# Clec2d11 (C-type lectin domain family 2 member D11) in Rattus norvegicus [Q0H8B9]

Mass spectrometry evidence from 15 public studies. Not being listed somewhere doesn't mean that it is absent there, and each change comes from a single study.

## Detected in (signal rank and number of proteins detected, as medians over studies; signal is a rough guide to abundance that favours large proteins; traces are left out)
NR8383 cells — #1300 of 6000 (1 study)
lung — #1200 of 5100 (3 studies, 620 to 1300)
biotube graft — #790 of 1600 (1 study)
glomerulus — #1600 of 6200 (1 study)
heart left ventricle — #1800 of 3400 (1 study)
submandibular gland — #2300 of 4700 (1 study)
thymus — #2300 of 3800 (1 study)
kidney tubules — #3000 of 5900 (1 study)
bone marrow mesenchymal stromal cells — #3800 of 7300 (1 study)
heart — #3100 of 4600 (1 study)
kidney — #4400 of 7300 (3 studies, 3000 to 4600)

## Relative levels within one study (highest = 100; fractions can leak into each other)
lung 100, kidney 28, skeletal muscle 27, testis 10

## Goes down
angiotumoroid (tumor cells plus microvascular fragments) vs microvascular fragment spheroid — angiotumoroids of primary rat breast tumor cells co-cultured with adipose-derived microvascular fragments in low-attachment culture vs spheroids of rat adipose-derived microvascular fragments grown in low-attachment culture — 1.8× (n=4)
bronchopulmonary dysplasia model with vehicle vs sham — lungs of neonatal rats — quantified only in Sham (n=6)
iE-DAP with CDX vs iE-DAP alone — rat alveolar macrophage NR8383 cells — 1.8× (n=4)

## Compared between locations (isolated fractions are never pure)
kidney vs lung — Rattus norvegicus — 6.9× lower (n=8, technical repeats)
tubules vs glomeruli, after ex vivo perifusion — Rattus norvegicus — 3.8× lower (n=3)
lung vs kidney — Rattus norvegicus — 3.4× higher (n=4)